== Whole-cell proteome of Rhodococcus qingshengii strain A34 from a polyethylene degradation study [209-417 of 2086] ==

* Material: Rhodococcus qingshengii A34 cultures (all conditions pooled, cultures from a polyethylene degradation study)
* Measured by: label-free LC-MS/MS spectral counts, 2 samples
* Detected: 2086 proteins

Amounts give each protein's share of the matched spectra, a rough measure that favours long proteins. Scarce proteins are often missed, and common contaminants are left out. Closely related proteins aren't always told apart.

* 1661425.20.peg.2476 (Aspartyl-tRNA synthetase (EC 6.1.1.12) @ Aspartyl-tRNA(Asn) synthetase (EC 6.1.1.23)); 1100 ppm
* 1661425.20.peg.5898 (Inorganic pyrophosphatase (EC 3.6.1.1)); 1100 ppm
* 1661425.20.peg.1409 (DNA-binding protein HU / low-complexity, AKP-rich domain); 1100 ppm
* 1661425.20.peg.4677 (hypothetical protein); 1100 ppm
* 1661425.20.peg.2187 (Thioredoxin); 1100 ppm
* 1661425.20.peg.862 (LSU ribosomal protein L14p (L23e)); 1100 ppm
* 1661425.20.peg.6017 (2,3,4,5-tetrahydropyridine-2,6-dicarboxylate N-succinyltransferase (EC 2.3.1.117)); 1100 ppm
* 1661425.20.peg.6420 (3-hydroxyisobutyryl-CoA hydrolase (EC 3.1.2.4)); 1100 ppm
* 1661425.20.peg.5857 (Guanidinobutyrase (EC 3.5.3.7)); 1100 ppm
* 1661425.20.peg.2284 (RecA protein); 1100 ppm
* 1661425.20.peg.1956 (Polyketide synthase modules and related proteins @ Long-chain fatty-acid-AMP ligase, Mycobacterial subgroup FadD32); 1100 ppm
* 1661425.20.peg.4839 (Valyl-tRNA synthetase (EC 6.1.1.9)); 1100 ppm
* 1661425.20.peg.1042 (Succinate dehydrogenase cytochrome b-556 subunit); 1100 ppm
* 1661425.20.peg.1765 (Cyclopropane-fatty-acyl-phospholipid synthase (EC 2.1.1.79)); 1100 ppm
* 1661425.20.peg.6044 (Ubiquinol-cytochrome C reductase iron-sulfur subunit (EC 1.10.2.2)); 1100 ppm
* 1661425.20.peg.1634 (DNA topoisomerase I (EC 5.99.1.2)); 1100 ppm
* 1661425.20.peg.2489 (Chorismate synthase (EC 4.2.3.5)); 1100 ppm
* 1661425.20.peg.1376 (tRNA-specific 2-thiouridylase MnmA (EC 2.8.1.13)); 1100 ppm
* 1661425.20.peg.4819 (Ribose-5-phosphate isomerase B (EC 5.3.1.6)); 1100 ppm
* 1661425.20.peg.1133 (Lactyl (2) diphospho-(5')guanosine:7,8-didemethyl-8-hydroxy-5-deazariboflavin 2-phospho-L-lactate transferase (EC 2.7.8.28)); 1100 ppm
* 1661425.20.peg.1362 (Enoyl-CoA hydratase (EC 4.2.1.17)); 1100 ppm
* 1661425.20.peg.5783 (Phosphate starvation-inducible protein PhoH, predicted ATPase); 1000 ppm
* 1661425.20.peg.1427 (FIG00814129: Possible chaperone); 1000 ppm
* 1661425.20.peg.1955 (Polyketide synthase in FadD32 cluster); 1000 ppm
* 1661425.20.peg.5406; 1000 ppm
* 1661425.20.peg.2314 (Aminotransferase, class III); 1000 ppm
* 1661425.20.peg.569 (IMP cyclohydrolase (EC 3.5.4.10) / Phosphoribosylaminoimidazolecarboxamide formyltransferase (EC 2.1.2.3)); 1000 ppm
* 1661425.20.peg.856 (LSU ribosomal protein L22p (L17e)); 1000 ppm
* 1661425.20.peg.4846 (GTP-binding protein Obg); 1000 ppm
* 1661425.20.peg.167 (tRNA-modifying protein YgfZ); 1000 ppm
* 1661425.20.peg.2735 (Glycogen accumulation regulator GarA); 1000 ppm
* 1661425.20.peg.4490 (Quinolinate synthetase (EC 2.5.1.72)); 1000 ppm
* 1661425.20.peg.5864 (Succinate-semialdehyde dehydrogenase); 1000 ppm
* 1661425.20.peg.2848 (hypothetical protein); 990 ppm
* 1661425.20.peg.561 (Putative peptidase); 980 ppm
* 1661425.20.peg.2289 (ABC transporter, ATP-binding protein (cluster 3, basic aa/glutamine/opines)); 970 ppm
* 1661425.20.peg.1762 (Uncharacterized protein MSMEG_6282); 970 ppm
* 1661425.20.peg.4690 (Phenylalanyl-tRNA synthetase beta chain (EC 6.1.1.20)); 960 ppm
* 1661425.20.peg.2211 (Leucyl-tRNA synthetase (EC 6.1.1.4)); 960 ppm
* 1661425.20.peg.2134 (Glutamate synthase); 950 ppm
* 1661425.20.peg.6961 (Phosphate ABC transporter, substrate-binding protein PstS (TC 3.A.1.7.1)); 950 ppm
* 1661425.20.peg.2389 (AFG1 family ATPase); 940 ppm
* 1661425.20.peg.1104 (Thiosulfate sulfurtransferase, rhodanese (EC 2.8.1.1)); 940 ppm
* 1661425.20.peg.6092 (Cell division protein FtsZ); 940 ppm
* 1661425.20.peg.6317 (hypothetical protein); 940 ppm
* 1661425.20.peg.835 (Siderophore biosynthesis non-ribosomal peptide synthetase modules); 940 ppm
* 1661425.20.peg.2354 (Deoxyuridine 5'-triphosphate nucleotidohydrolase (EC 3.6.1.23)); 940 ppm
* 1661425.20.peg.2480 (Uncharacterized protein Rv0333); 930 ppm
* 1661425.20.peg.812 (hypothetical protein); 930 ppm
* 1661425.20.peg.1129 (D-glycero-alpha-D-manno-heptose 1-phosphate guanylyltransferase (EC 2.7.7.71)); 930 ppm
* 1661425.20.peg.2006 (hypothetical protein); 920 ppm
* 1661425.20.peg.1394 (Dihydroxy-acid dehydratase (EC 4.2.1.9)); 920 ppm
* 1661425.20.peg.376 (hypothetical protein); 910 ppm
* 1661425.20.peg.766 (Fumarate hydratase class II (EC 4.2.1.2)); 910 ppm
* 1661425.20.peg.5861 (NAD-specific glutamate dehydrogenase (EC 1.4.1.2), large form); 910 ppm
* 1661425.20.peg.2374 (3-ketoacyl-CoA thiolase (EC 2.3.1.16)); 910 ppm
* 1661425.20.peg.2695; 910 ppm
* 1661425.20.peg.5032 (LSU ribosomal protein L7p/L12p (P1/P2)); 910 ppm
* 1661425.20.peg.2556 (Iron-sulfur cluster assembly protein SufD); 910 ppm
* 1661425.20.peg.4844 (LSU ribosomal protein L21p); 900 ppm
* 1661425.20.peg.6519 (hypothetical protein); 900 ppm
* 1661425.20.peg.2509 (Phosphopantothenoylcysteine decarboxylase (EC 4.1.1.36) / Phosphopantothenoylcysteine synthetase (EC 6.3.2.5)); 900 ppm
* 1661425.20.peg.4687 (LSU ribosomal protein L20p); 900 ppm
* 1661425.20.peg.2764 (GTP-binding protein EngA); 890 ppm
* 1661425.20.peg.2288 (Glutamate ABC transporter, substrate-binding protein GluB); 890 ppm
* 1661425.20.peg.5977 (NAD-dependent malic enzyme (EC 1.1.1.38)); 890 ppm
* 1661425.20.peg.1467 (lysyl tRNA synthetase-like protein); 880 ppm
* 1661425.20.peg.2962 (Phosphoribosylformylglycinamidine synthase, PurS subunit (EC 6.3.5.3)); 880 ppm
* 1661425.20.peg.863 (LSU ribosomal protein L24p (L26e)); 880 ppm
* 1661425.20.peg.1407 (3-isopropylmalate dehydratase large subunit (EC 4.2.1.33)); 880 ppm
* 1661425.20.peg.5570 (FIG00997872: hypothetical protein); 880 ppm
* 1661425.20.peg.4434 (Glucose-6-phosphate dehydrogenase (coenzyme F420) (EC 1.1.98.2)); 880 ppm
* 1661425.20.peg.23 (Acyl-CoA dehydrogenase (EC 1.3.8.1), Mycobacterial subgroup FadE25); 880 ppm
* 1661425.20.peg.1486 ((E)-4-hydroxy-3-methylbut-2-enyl-diphosphate synthase (flavodoxin) (EC 1.17.7.3)); 870 ppm
* 1661425.20.peg.1400 (3-isopropylmalate dehydrogenase (EC 1.1.1.85)); 870 ppm
* 1661425.20.peg.2431 (Histidyl-tRNA synthetase (EC 6.1.1.21)); 870 ppm
* 1661425.20.peg.5863 (Gamma-aminobutyrate:alpha-ketoglutarate aminotransferase (EC 2.6.1.19)); 870 ppm
* 1661425.20.peg.5625 (Uroporphyrinogen-III methyltransferase (EC 2.1.1.107) / Uroporphyrinogen-III synthase (EC 4.2.1.75)); 870 ppm
* 1661425.20.peg.383 (Citrate synthase (si) (EC 2.3.3.1)); 860 ppm
* 1661425.20.peg.5022 (UPF0234 protein Yitk); 860 ppm
* 1661425.20.peg.2975 (Phosphoribosylaminoimidazole-succinocarboxamide synthase (EC 6.3.2.6)); 860 ppm
* 1661425.20.peg.2920 (Cysteine synthase (EC 2.5.1.47)); 850 ppm
* 1661425.20.peg.2700 (5-methyltetrahydrofolate--homocysteine methyltransferase (EC 2.1.1.13)); 850 ppm
* 1661425.20.peg.3248 (CarD-like transcriptional regulator); 840 ppm
* 1661425.20.peg.2891 (3-hydroxyacyl-CoA dehydrogenase (EC 1.1.1.35), FabG4); 840 ppm
* 1661425.20.peg.6958 (Phosphate ABC transporter, ATP-binding protein PstB (TC 3.A.1.7.1)); 840 ppm
* 1661425.20.peg.3911 (CoA ligase @ Long-chain fatty-acid-CoA ligase (EC 6.2.1.3), Mycobacterial subgroup FadD14); 840 ppm
* 1661425.20.peg.4520 (Histidinol dehydrogenase (EC 1.1.1.23)); 840 ppm
* 1661425.20.peg.1967 (UDP-galactopyranose mutase (EC 5.4.99.9)); 840 ppm
* 1661425.20.peg.379 (Citrate synthase (si) (EC 2.3.3.1)); 840 ppm
* 1661425.20.peg.4852 (Diaminobutyrate--2-oxoglutarate transaminase (EC 2.6.1.76)); 840 ppm
* 1661425.20.peg.3025 (MbtH-like NRPS chaperone); 830 ppm
* 1661425.20.peg.6043 (Ubiquinol-cytochrome C reductase, cytochrome B subunit (EC 1.10.2.2)); 830 ppm
* 1661425.20.peg.6266 (hypothetical protein); 830 ppm
* 1661425.20.peg.1954 (Propionyl-CoA carboxylase beta chain (EC 6.4.1.3)); 820 ppm
* 1661425.20.peg.2773 (FIG007481: hypothetical protein); 820 ppm
* 1661425.20.peg.2966 (Glutathione peroxidase (EC 1.11.1.9) @ Thioredoxin peroxidase (EC 1.11.1.15)); 820 ppm
* 1661425.20.peg.1941 (Heteromeric decaprenylphosphoryl-beta-D-ribose 2'-epimerase (EC 1.1.98.3) subunit DprE1); 820 ppm
* 1661425.20.peg.2533 (Phosphoenolpyruvate carboxylase (EC 4.1.1.31)); 810 ppm
* 1661425.20.peg.4845 (LSU ribosomal protein L27p); 810 ppm
* 1661425.20.peg.853 (LSU ribosomal protein L23p (L23Ae)); 810 ppm
* 1661425.20.peg.196 (Fatty acid desaturase occurring in virulence cluster); 800 ppm
* 1661425.20.peg.1231 (Peptide chain release factor 2); 800 ppm
* 1661425.20.peg.740 (Cystathionine gamma-lyase (EC 4.4.1.1)); 800 ppm
* 1661425.20.peg.5829 (Hydantoinase/oxoprolinase family protein); 800 ppm
* 1661425.20.peg.6449 (Arginyl-tRNA synthetase (EC 6.1.1.19)); 800 ppm
* 1661425.20.peg.6039 (Cytochrome c oxidase polypeptide II (EC 1.9.3.1)); 790 ppm
* 1661425.20.peg.5716 (Pyruvate dehydrogenase E1 component (EC 1.2.4.1)); 790 ppm
* 1661425.20.peg.5012 (hypothetical protein); 790 ppm
* 1661425.20.peg.6556 (Exodeoxyribonuclease III (EC 3.1.11.2)); 790 ppm
* 1661425.20.peg.879 (SSU ribosomal protein S11p (S14e)); 790 ppm
* 1661425.20.peg.4824 (ATP-dependent Clp protease proteolytic subunit ClpP (EC 3.4.21.92)); 780 ppm
* 1661425.20.peg.2380 (Coproheme decarboxylase HemQ (no EC)); 780 ppm
* 1661425.20.peg.1961 (Trehalose O-mycolyltransferase (EC 2.3.1.122)); 780 ppm
* 1661425.20.peg.390 (Glycerol-3-phosphate dehydrogenase (EC 1.1.5.3)); 780 ppm
* 1661425.20.peg.5018 (Demethylmenaquinone methyltransferase (EC 2.1.1.163)); 770 ppm
* 1661425.20.peg.6093 (FIG00003370: Multicopper polyphenol oxidase); 770 ppm
* 1661425.20.peg.6456 (Peptide chain release factor 1); 770 ppm
* 1661425.20.peg.587 (SSU ribosomal protein S18p @ SSU ribosomal protein S18p, zinc-independent); 770 ppm
* 1661425.20.peg.4674 (Universal stress protein UspA and related nucleotide-binding proteins); 770 ppm
* 1661425.20.peg.2927 (tRNA (guanine(46)-N(7))-methyltransferase (EC 2.1.1.33)); 770 ppm
* 1661425.20.peg.2263 (4-hydroxy-tetrahydrodipicolinate synthase (EC 4.3.3.7)); 770 ppm
* 1661425.20.peg.6326 (hypothetical protein); 770 ppm
* 1661425.20.peg.6421 (3-hydroxyisobutyrate dehydrogenase (EC 1.1.1.31)); 770 ppm
* 1661425.20.peg.3140 (Oxidoreductase); 770 ppm
* 1661425.20.peg.4353 (Orotate phosphoribosyltransferase (EC 2.4.2.10)); 760 ppm
* 1661425.20.peg.163 (Phosphoribosylformylglycinamidine cyclo-ligase (EC 6.3.3.1)); 760 ppm
* 1661425.20.peg.2171 (DNA polymerase III beta subunit (EC 2.7.7.7)); 760 ppm
* 1661425.20.peg.2707 (L-cysteine:1D-myo-inosityl 2-amino-2-deoxy-alpha-D-glucopyranoside ligase MshC (EC 6.3.1.13)); 760 ppm
* 1661425.20.peg.1962 (Trehalose O-mycolyltransferase (EC 2.3.1.122)); 760 ppm
* 1661425.20.peg.4815 (Membrane alanine aminopeptidase N (EC 3.4.11.2)); 760 ppm
* 1661425.20.peg.868 (LSU ribosomal protein L18p (L5e)); 750 ppm
* 1661425.20.peg.1346 (Ribonucleotide reductase of class Ib (aerobic), alpha subunit (EC 1.17.4.1)); 750 ppm
* 1661425.20.peg.1166 (RNA polymerase ECF-type sigma factor); 750 ppm
* 1661425.20.peg.4696 (N-acetyl-gamma-glutamyl-phosphate reductase (EC 1.2.1.38)); 750 ppm
* 1661425.20.peg.1342 (reductase); 750 ppm
* 1661425.20.peg.1177 (ATP-dependent RNA helicase); 750 ppm
* 1661425.20.peg.1180 (Putative ATP-binding protein); 750 ppm
* 1661425.20.peg.834 (Siderophore biosynthesis non-ribosomal peptide synthetase modules); 750 ppm
* 1661425.20.peg.6084 (UDP-N-acetylmuramoy-dipeptide--L-lysine ligase (EC 6.3.2.7)); 750 ppm
* 1661425.20.peg.2297 (Ribosome LSU-associated GTP-binding protein HflX); 740 ppm
* 1661425.20.peg.5557 (Cinnamyl alcohol dehydrogenase/reductase (EC 1.1.1.195) @ Alcohol dehydrogenase (EC 1.1.1.1)); 740 ppm
* 1661425.20.peg.2373 (Enoyl-CoA hydratase (EC 4.2.1.17) / 3-hydroxyacyl-CoA dehydrogenase (EC 1.1.1.35) / 3-hydroxybutyryl-CoA epimerase (EC 5.1.2.3)); 740 ppm
* 1661425.20.peg.3254 (Carbonic anhydrase, beta class (EC 4.2.1.1)); 730 ppm
* 1661425.20.peg.2162 (putative membrane protein); 730 ppm
* 1661425.20.peg.6081 (16S rRNA (cytosine(1402)-N(4))-methyltransferase (EC 2.1.1.199)); 730 ppm
* 1661425.20.peg.5827 (Oxidoreductase, short-chain dehydrogenase/reductase family); 730 ppm
* 1661425.20.peg.2566; 730 ppm
* 1661425.20.peg.2774 (FIG005773: conserved membrane protein ML1361); 720 ppm
* 1661425.20.peg.6133 (Type I restriction-modification system, DNA-methyltransferase subunit M (EC 2.1.1.72)); 720 ppm
* 1661425.20.peg.901 (hypothetical protein); 720 ppm
* 1661425.20.peg.5392 (18 kDa antigen 2); 720 ppm
* 1661425.20.peg.2046 (hypothetical protein); 710 ppm
* 1661425.20.peg.1915 (Transcriptional regulator, MarR family); 710 ppm
* 1661425.20.peg.2111 (Ribonuclease E inhibitor RraA); 710 ppm
* 1661425.20.peg.4748 (Short-chain dehydrogenase/reductase Rv2509, SDR family); 710 ppm
* 1661425.20.peg.2303 (Transcriptional repressor of the fructose operon, DeoR family); 710 ppm
* 1661425.20.peg.1160 (Linoleoyl-CoA desaturase (EC 1.14.19.3)); 710 ppm
* 1661425.20.peg.4640 (Tryptophan synthase beta chain (EC 4.2.1.20)); 710 ppm
* 1661425.20.peg.5154 (Siderophore biosynthesis non-ribosomal peptide synthetase modules); 710 ppm
* 1661425.20.peg.675 (LSU ribosomal protein L25p); 710 ppm
* 1661425.20.peg.2301; 710 ppm
* 1661425.20.peg.6026 (Aminomethyltransferase (glycine cleavage system T protein) (EC 2.1.2.10)); 700 ppm
* 1661425.20.peg.6113 (Uncharacterized flavin-binding protein SCO0775); 700 ppm
* 1661425.20.peg.2729 (hypothetical protein); 690 ppm
* 1661425.20.peg.2890 (3-ketoacyl-CoA thiolase (EC 2.3.1.16) @ Acetyl-CoA acetyltransferase (EC 2.3.1.9), FadA2); 690 ppm
* 1661425.20.peg.2715 (Heme oxygenase (EC 1.14.99.3)); 690 ppm
* 1661425.20.peg.1054 (Enoyl-CoA hydratase (EC 4.2.1.17)); 690 ppm
* 1661425.20.peg.1352 (ABC Fe(3+) transporter, substrate binding component); 690 ppm
* 1661425.20.peg.4900 (Lysyl-tRNA synthetase (class II) (EC 6.1.1.6)); 690 ppm
* 1661425.20.peg.3999 (hypothetical protein); 690 ppm
* 1661425.20.peg.195 (tRNA-dihydrouridine synthase DusB); 680 ppm
* 1661425.20.peg.4658 (DNA polymerase I (EC 2.7.7.7)); 680 ppm
* 1661425.20.peg.1536 (Cob(I)alamin adenosyltransferase (EC 2.5.1.17) @ Cob(I)alamin adenosyltransferase (EC 2.5.1.17), clustered with cobalamin synthesis); 680 ppm
* 1661425.20.peg.2780 (TPR-repeat-containing protein); 680 ppm
* 1661425.20.peg.182 (Phosphate ABC transporter, substrate-binding protein PstS (TC 3.A.1.7.1)); 670 ppm
* 1661425.20.peg.2900 (FIG01123246: hypothetical protein); 670 ppm
* 1661425.20.peg.2304 (Phosphoenolpyruvate-protein phosphotransferase of PTS system (EC 2.7.3.9)); 670 ppm
* 1661425.20.peg.4289 (Iron-sulphur-binding reductase); 670 ppm
* 1661425.20.peg.1137 (Phosphomannomutase (EC 5.4.2.8)); 670 ppm
* 1661425.20.peg.6095 (SepF, FtsZ-interacting protein related to cell division); 660 ppm
* 1661425.20.peg.2157 (hypothetical protein); 660 ppm
* 1661425.20.peg.6094 (Pyridoxal phosphate-containing protein YggS); 660 ppm
* 1661425.20.peg.2712 (Phosphoglycerate mutase family protein); 660 ppm
* 1661425.20.peg.2963 (hypothetical protein); 660 ppm
* 1661425.20.peg.5471 (ABC transporter, substrate-binding protein (cluster 1, maltose/g3p/polyamine/iron)); 660 ppm
* 1661425.20.peg.5999 (Mrp protein homolog); 650 ppm
* 1661425.20.peg.6928 (GDP-mannose 4,6-dehydratase (EC 4.2.1.47)); 650 ppm
* 1661425.20.peg.558 (Succinate-semialdehyde dehydrogenase); 650 ppm
* 1661425.20.peg.6100 (Isoleucyl-tRNA synthetase (EC 6.1.1.5)); 650 ppm
* 1661425.20.peg.4737 (Thiol peroxidase, Bcp-type (EC 1.11.1.15)); 640 ppm
* 1661425.20.peg.5149 (Isovaleryl-CoA dehydrogenase (EC 1.3.8.4) @ Acyl-CoA dehydrogenase (EC 1.3.8.1), Mycobacterial subgroup FadE19); 640 ppm
* 1661425.20.peg.4529 (Imidazole glycerol phosphate synthase cyclase subunit); 640 ppm
* 1661425.20.peg.6455 (LSU ribosomal protein L31p @ LSU ribosomal protein L31p, zinc-dependent); 640 ppm
* 1661425.20.peg.1210 (Uncharacterized protein SCO5199); 640 ppm
* 1661425.20.peg.3145 (Tryptophan synthase (indole-salvaging) (EC 4.2.1.122)); 640 ppm
* 1661425.20.peg.2961 (Phosphoribosylformylglycinamidine synthase, glutamine amidotransferase subunit (EC 6.3.5.3)); 640 ppm
* 1661425.20.peg.3058 (N-acetylmannosamine-6-phosphate 2-epimerase (EC 5.1.3.9)); 640 ppm
* 1661425.20.peg.5720 (3-oxoacyl-[acyl-carrier-protein] synthase, KASII (EC 2.3.1.179)); 640 ppm
* 1661425.20.peg.4639 (Indole-3-glycerol phosphate synthase (EC 4.1.1.48)); 640 ppm
* 1661425.20.peg.39 (Oxidoreductase, short-chain dehydrogenase/reductase family); 640 ppm
* 1661425.20.peg.783 (GTP-binding and nucleic acid-binding protein YchF); 630 ppm
* 1661425.20.peg.2193 (Peptidoglycan lipid II flippase MurJ / Pseudokinase domain in MviN); 630 ppm
* 1661425.20.peg.6027 (Branched-chain amino acid aminotransferase (EC 2.6.1.42)); 630 ppm
* 1661425.20.peg.2706 (FIG100068: Hypothetical protein); 630 ppm
* 1661425.20.peg.6021 (Octanoate-[acyl-carrier-protein]-protein-N-octanoyltransferase (EC 2.3.1.181)); 620 ppm
* 1661425.20.peg.1261 (hypothetical protein); 620 ppm
* 1661425.20.peg.6083 (Cell division protein FtsI); 620 ppm
* 1661425.20.peg.243 (probable oxidoreductase/Short-chain dehydrogenase); 620 ppm